== Staphylococcus aureus SAOUHSC_00167, Peptide ABC transporter, ATP-binding protein, putative ==

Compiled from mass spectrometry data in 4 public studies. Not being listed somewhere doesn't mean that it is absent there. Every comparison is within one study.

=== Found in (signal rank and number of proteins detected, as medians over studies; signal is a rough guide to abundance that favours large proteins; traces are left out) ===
  cultured cells; rank 1000 of 1600 (2 studies, 970 to 1100)

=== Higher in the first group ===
  Staphylococcus aureus USA300 JE2 strains grown in Mueller-Hinton broth | monensin-resistant mutant 2 vs susceptible parent strain | 1.4-fold (n=2)
  Staphylococcus aureus USA300 JE2 strains grown in Mueller-Hinton broth | monensin-resistant mutant 3 vs susceptible parent strain | 1.3-fold (n=2)
  Staphylococcus aureus USA300 JE2 strains grown in Mueller-Hinton broth | monensin-resistant mutant 4 vs susceptible parent strain | 1.4-fold (n=2)
  Staphylococcus aureus NCTC 8325 cultures in stationary growth phase | 3.13 µM I16 vs DMSO, stationary phase | 3.4-fold (n=3)

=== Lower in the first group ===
  ciprofloxacin-resistant Staphylococcus aureus (strain NCTC 8325 background) | A549 cell infection environment vs TSB medium | 5.2-fold (n=3)
  ciprofloxacin-sensitive Staphylococcus aureus (strain NCTC 8325 background) | A549 cell infection environment vs TSB medium | 4.9-fold (n=3)